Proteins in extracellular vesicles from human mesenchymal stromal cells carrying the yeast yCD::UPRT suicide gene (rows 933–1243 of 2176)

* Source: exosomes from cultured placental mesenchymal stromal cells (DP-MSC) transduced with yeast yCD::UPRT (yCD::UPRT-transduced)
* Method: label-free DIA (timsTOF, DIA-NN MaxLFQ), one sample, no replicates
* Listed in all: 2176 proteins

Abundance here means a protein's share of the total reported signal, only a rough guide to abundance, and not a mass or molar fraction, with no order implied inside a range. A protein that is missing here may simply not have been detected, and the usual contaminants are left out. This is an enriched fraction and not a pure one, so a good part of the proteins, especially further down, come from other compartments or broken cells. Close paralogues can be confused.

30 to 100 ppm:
symbol	accession	annotated in
AAMP	Q13685	cell membrane and cytoplasm
ACP3	P15309	secreted and cell membrane
ACTR1B/ACTR1A	P42025	cytoplasm and cytoskeleton
ACY1	Q03154	cytoplasm
ADAMTS7	Q9UKP4	secreted and extracellular space
ADD1	P35611	cytoplasm and cytoskeleton
ADSL	P30566	
AIMP1	Q12904	nucleus and cytoplasm
AK2	P54819	mitochondrion
AKAP12	Q02952	cytoplasm and cell cortex
ALDH9A1	P49189	cytoplasm and cytosol
ANP32A	P39687	nucleus and cytoplasm
ANXA7	P20073	
AP1M1	Q9BXS5	Golgi and cytoplasmic vesicle
AP2B1/AP1B1	P63010	cell membrane and membrane
AP2M1	Q96CW1	cell membrane and membrane
APLP2	Q06481	cell membrane and nucleus
ARF3/ARF1	P61204	Golgi and cytoplasm
ARF4	P18085	Golgi and membrane
ARPC5L	Q9BPX5	cytoplasm and cytoskeleton
ARSB	P15848	lysosome and cell surface
ASAH1	Q13510	lysosome and secreted
ATP1A1	P05023	cell membrane and basolateral cell membrane
ATP6V0D1	P61421	membrane and lysosome
ATP6V1A	P38606	cytoplasm and cytosol
ATP6V1B2	P21281	apical cell membrane and melanosome
BCAP31	P51572	endoplasmic reticulum
BCHE	P06276	secreted
BLVRA	P53004	cytoplasm and cytosol
BOLA2	Q9H3K6	cytoplasm and nucleus
BPGM	P07738	
BPNT1	O95861	
BROX	Q5VW32	nucleus
BST1	Q10588	cell membrane
C11orf68	Q9H3H3	
C1QTNF1	Q9BXJ1	secreted
C1RL	Q9NZP8	secreted
CAB39	Q9Y376	cytoplasm
CALB2	P22676	synapse and cell projection
CANT1	Q8WVQ1	endoplasmic reticulum and Golgi
CAP2	P40123	cell membrane
CAPG	P40121	nucleus and cytoplasm
CAPRIN1	Q14444	cytoplasm and cytoplasmic ribonucleoprotein granule
CAPZA2	P47755	
CASP3	P42574	cytoplasm
CAVIN3	Q969G5	cytoplasm and membrane
CCAR2	Q8N163	nucleus and cytoplasm
CCDC124	Q96CT7	cytoplasm and cytoskeleton
CD82	P27701	cell membrane and cytoplasmic vesicle
CDC42	P60953	cell membrane and cytoplasm
CEMIP	Q8WUJ3	nucleus and cytoplasm
CFI	P05156	secreted and extracellular space
CIRBP	Q14011	nucleus and nucleoplasm
CKAP4	Q07065	endoplasmic reticulum and cell membrane
CLIP1	P30622	cytoplasm and cytoskeleton
CLUH	O75153	cytoplasm and cytoplasmic granule
CNTN3	Q9P232	cell membrane
COL16A1	Q07092	secreted and extracellular space
COL8A2	P25067	secreted and extracellular space
COPE	O14579	cytoplasm and Golgi
COPS2	P61201	cytoplasm and nucleus
COPS3	Q9UNS2	cytoplasm and nucleus
COPS5	Q92905	cytoplasm and cytosol
COPS6	Q7L5N1	nucleus and cytoplasm
COPS7A	Q9UBW8	cytoplasm and nucleus
COPS8	Q99627	cytoplasm and nucleus
COPZ2	Q9P299	cytoplasm and endoplasmic reticulum
CPD	O75976	cell membrane
CPNE3	O75131	nucleus and cytoplasm
CRK	P46108	cytoplasm and cell membrane
CST6	Q15828	secreted
CTNNB1	P35222	cytoplasm and nucleus
CTNND1	O60716	cell junction and adherens junction
CYRIB	Q9NUQ9	membrane and mitochondrion
DCTN3	O75935	cytoplasm and cytoskeleton
DCTPP1	Q9H773	mitochondrion and nucleus
DDX39B	Q13838	nucleus and cytoplasm
DDX6	P26196	cytoplasm and p-body
DENR	O43583	cytoplasm
DHX9	Q08211	nucleus and nucleoplasm
DLD	P09622	mitochondrion and nucleus
DNM2	P50570	cytoplasm and cytoskeleton
DTD1	Q8TEA8	nucleus and cytoplasm
DYNC1LI2	O43237	cytoplasm and cytoskeleton
DYNLRB1	Q9NP97	cytoplasm and cytoskeleton
EEF1E1	O43324	cytoplasm and cytosol
EIF2S1	P05198	cytoplasm and stress granule
EIF2S3	P41091	cytoplasm and cytosol
EIF3E	P60228	cytoplasm and nucleus
EIF3G	O75821	cytoplasm and nucleus
EIF3H	O15372	cytoplasm
EIF3J	O75822	cytoplasm
EIF3K	Q9UBQ5	nucleus and cytoplasm
EIF4A2	Q14240	
EIF4H	Q15056	cytoplasm and perinuclear region
ELOC	Q15369	nucleus
ENO2	P09104	cytoplasm and cell membrane
ENOPH1	Q9UHY7	cytoplasm and nucleus
EPB41L2	O43491	cytoplasm and cytoskeleton
ERO1A	Q96HE7	endoplasmic reticulum and Golgi
ESD	P10768	cytoplasm and cytoplasmic vesicle
ESYT1	Q9BSJ8	endoplasmic reticulum and cell membrane
ETF1	P62495	cytoplasm
FAM20C	Q8IXL6	Golgi and secreted
FAT4	Q6V0I7	membrane
FBLN2	P98095	secreted and extracellular space
FGFR1	P11362	cell membrane and nucleus
FHL2	Q14192	cytoplasm and nucleus
FKBP14	Q9NWM8	endoplasmic reticulum
FLII	Q13045	nucleus and cytoplasm
FNTA	P49354	
FUT11	Q495W5	endoplasmic reticulum
GALC	P54803	lysosome
GAS1	P54826	cell membrane
GBA1	P04062	lysosome
GDF15	Q99988	secreted
GFRA1	P56159	cell membrane and Golgi
GGCT	O75223	
GLRX3	O76003	cytoplasm and cytosol
GNA11/GNAQ	P29992	cell membrane and cytoplasm
GNAS	Q5JWF2	cell membrane and apical cell membrane
GP1BA	P07359	membrane
GPC4/GPC6	O75487	cell membrane and secreted
GPX3	P22352	secreted
H3-7	Q5TEC6	nucleus and chromosome
HAGH	Q16775	mitochondrion and cytoplasm
HDGF	P51858	nucleus and cytoplasm
HEG1	Q9ULI3	cell membrane and cell junction
HLA-A	P04439	cell membrane and endoplasmic reticulum
HMGB1	P09429	nucleus and chromosome
HPCAL1	P37235	membrane
HUWE1	Q7Z6Z7	cytoplasm and nucleus
ICAM5	Q9UMF0	membrane
IDE	P14735	cytoplasm and cytosol
IDUA	P35475	lysosome
IFT25	Q9Y547	cell projection and cilium
IGSF8	Q969P0	cell membrane
IMPDH2	P12268	cytoplasm and nucleus
IPO7	O95373	cytoplasm and nucleus
IRGQ	Q8WZA9	lysosome and cytoplasmic vesicle
ITGA3	P26006	cell membrane and cell projection
ITGB5	P18084	cell membrane
ITM2B	Q9Y287	Golgi and cell membrane
KLC1	Q07866	cell projection and growth cone
LANCL1	O43813	cytoplasm and cell membrane
LDLR	P01130	cell membrane and membrane
LGALS7	P47929	cytoplasm and nucleus
LGMN	Q99538	lysosome
LHPP	Q9H008	cytoplasm and nucleus
LIMS1	P48059	cell junction and focal adhesion
LMCD1	Q9NZU5	cytoplasm and nucleus
LMO7	Q8WWI1	
LOXL1	Q08397	secreted and extracellular space
LRPAP1	P30533	rough endoplasmic reticulum lumen and endoplasmic reticulum
MACF1	Q9UPN3	cytoplasm and cytoskeleton
MAGOH/MAGOHB	P61326	nucleus and cytoplasm
MAN1B1	Q9UKM7	endoplasmic reticulum
MANF	P55145	secreted and endoplasmic reticulum
MAPRE1	Q15691	cytoplasm and cytoskeleton
MAT2A	P31153	
MBTPS1	Q14703	endoplasmic reticulum and Golgi
MGAT1	P26572	Golgi and cytoplasm
MMP14	P50281	cell membrane and melanosome
MSRB3	Q8IXL7	endoplasmic reticulum and mitochondrion
MYO1C	O00159	cytoplasm and nucleus
MYOF	Q9NZM1	cell membrane and nucleus
NACA	E9PAV3	cytoplasm and nucleus
NAGA	P17050	lysosome
NAMPT	P43490	nucleus and cytoplasm
NANS	Q9NR45	
NAP1L1	P55209	nucleus and melanosome
NARS1	O43776	cytoplasm
NCCRP1	Q6ZVX7	cytoplasm
NCSTN	Q92542	membrane and cytoplasmic vesicle membrane
NDST1	P52848	Golgi
NECTIN2	Q92692	cell membrane
NECTIN3	Q9NQS3	cell membrane and postsynaptic cell membrane
NEK9	Q8TD19	cytoplasm and nucleus
NENF	Q9UMX5	secreted and extracellular space
NIF3L1	Q9GZT8	cytoplasm and nucleus
NLGN1/NLGN2	Q8N2Q7	cell membrane and postsynaptic density
NLN	Q9BYT8	mitochondrion and cytoplasm
NNMT	P40261	cytoplasm
NOTCH2	Q04721	cell membrane and nucleus
NPR3	P17342	cell membrane
NRAS	P01111	cell membrane and Golgi
NRG1	Q02297	cell membrane and secreted
NUCKS1	Q9H1E3	nucleus and chromosome
NUDC	Q9Y266	cytoplasm and cytoskeleton
NUDT5	Q9UKK9	nucleus
OLFM2	O95897	secreted and synapse
OLFML1	Q6UWY5	secreted
OTUB1	Q96FW1	cytoplasm
PABPC4	Q13310	cytoplasm
PAFAH1B2	P68402	cytoplasm
PAICS	P22234	
PALLD	Q8WX93	cytoplasm and cytoskeleton
PAM	P19021	cytoplasmic vesicle and secretory vesicle membrane
PCBD1	P61457	cytoplasm and nucleus
PCBP1	Q15365	nucleus and cytoplasm
PCBP2	Q15366	nucleus and cytoplasm
PCDHGA12	O60330	cell membrane
PCMT1	P22061	cytoplasm and cytosol
PDCD6	O75340	endoplasmic reticulum and cytoplasmic vesicle
PDE5A	O76074	
PDGFD	Q9GZP0	secreted
PDGFRA	P16234	cell membrane and cell projection
PDLIM4	P50479	cytoplasm and cytoskeleton
PDLIM5	Q96HC4	postsynaptic density and presynapse
PFN2	P35080	cytoplasm and cytoskeleton
PGRMC2	O15173	membrane and nucleus
PICALM	Q13492	cell membrane and membrane
PITPNB	P48739	Golgi and endoplasmic reticulum
PKP1	Q13835	cell junction and desmosome
PLA2G15	Q8NCC3	lysosome and secreted
PLAT	P00750	secreted and extracellular space
PLAUR	Q03405	cell membrane and cell projection
PLCB4	Q15147	cell membrane
PLPP3	O14495	cell membrane and basolateral cell membrane
POFUT2	Q9Y2G5	endoplasmic reticulum and Golgi
PPP1CA/PPP1CB	P62136	cytoplasm and nucleus
PPP2CA	P67775	cytoplasm and nucleus
PPP3R1	P63098	cytoplasm and cytosol
PRDX5	P30044	mitochondrion and cytoplasm
PREP	P48147	cytoplasm
PRKACA	P17612	cytoplasm and cell membrane
PRMT5	O14744	cytoplasm and nucleus
PSMB10	P40306	cytoplasm and nucleus
PSMC1	P62191	cytoplasm and nucleus
PSMC4	P43686	cytoplasm and nucleus
PSMC6	P62333	cytoplasm and nucleus
PSMD1	Q99460	
PSMD14	O00487	
PSMD6	Q15008	
PSMD7	P51665	
PSME2	Q9UL46	
PTMS	P20962	
PTN	P21246	secreted
PTPN11	Q06124	cytoplasm and nucleus
PURA	Q00577	nucleus
QDPR	P09417	
QSOX2	Q6ZRP7	membrane and secreted
RAB23	Q9ULC3	cell membrane and cytoplasm
RAB2A	P61019	endoplasmic reticulum and melanosome
RGMB	Q6NW40	cell membrane and membrane raft
RPL13	P26373	cytoplasm
RPL13A	P40429	cytoplasm
RPL27A	P46776	cytoplasm
RPL34	P49207	cytoplasm and cytosol
RPL4	P36578	cytoplasm
RPL5	P46777	cytoplasm and nucleus
RPS10	P46783	cytoplasm and nucleus
RPS14	P62263	cytoplasm and nucleus
RPS4X	P62701	cytoplasm and nucleus
SCRN1	Q12765	cytoplasm
SEC31A	O94979	cytoplasm and cytoplasmic vesicle
SELENBP1	Q13228	nucleus and cytoplasm
SELENOP	P49908	secreted
SEMA3A	Q14563	secreted
SEPTIN6/SEPTIN11	Q14141	cytoplasm and cytoskeleton
SEPTIN7	Q16181	cytoplasm and chromosome
SERPINA6	P08185	secreted
SERPINB1	P30740	secreted and cytoplasm
SFPQ	P23246	nucleus and cytoplasm
SFRP4	Q6FHJ7	secreted
SIRPA	P78324	membrane
SLC2A1	P11166	cell membrane and melanosome
SLC38A10	Q9HBR0	membrane
SLIT3	O75094	secreted
SLPI	P03973	secreted
SMPD1	P17405	lysosome and lipid droplet
SMPDL3A	Q92484	secreted
SNAP23	O00161	cell membrane and synapse
SNED1	Q8TER0	secreted and extracellular space
SOD3	P08294	secreted and extracellular space
SRSF6	Q13247	nucleus
SSB	P05455	nucleus
STAT1	P42224	cytoplasm and nucleus
STX7	O15400	early endosome membrane
SUB1	P53999	nucleus
SUMF1	Q8NBK3	endoplasmic reticulum
SUMF2	Q8NBJ7	endoplasmic reticulum
TGM2	P21980	cytoplasm and cytosol
THOP1	P52888	cytoplasm
TMOD3	Q9NYL9	cytoplasm and cytoskeleton
TNPO1	Q92973	cytoplasm and nucleus
TPP2	P29144	cytoplasm and nucleus
TTYH3	Q9C0H2	cell membrane
TUBB1	Q9H4B7	cytoplasm and cytoskeleton
UBE2I	P63279	nucleus and cytoplasm
UBE2K	P61086	cytoplasm
UBR4	Q5T4S7	cytoplasm and cytoskeleton
ULBP2	Q9BZM5	cell membrane and endoplasmic reticulum
URM1	Q9BTM9	cytoplasm
UROD	P06132	cytoplasm and cytosol
VAMP3	Q15836	early endosome membrane and recycling endosome membrane
VASP	P50552	cytoplasm and cytoskeleton
VBP1	P61758	cytoplasm and nucleus
VEGFC	P49767	secreted
VIT	Q6UXI7	secreted and extracellular space
VLDLR	P98155	cell membrane and membrane
WDR77	Q9BQA1	nucleus and cytoplasm
XPNPEP1	Q9NQW7	cytoplasm and cytosol
XPOT	O43592	nucleus and cytoplasm
XRCC5	P13010	nucleus and nucleolus
XRCC6	P12956	nucleus and chromosome
XYLT2	Q9H1B5	Golgi and secreted
YBX1	P67809	cytoplasm and nucleus
YBX3/YBX1	P16989	cytoplasm and nucleus
YKT6	O15498	cytoplasm and cytosol
ZG16B	Q96DA0	secreted and cytoplasm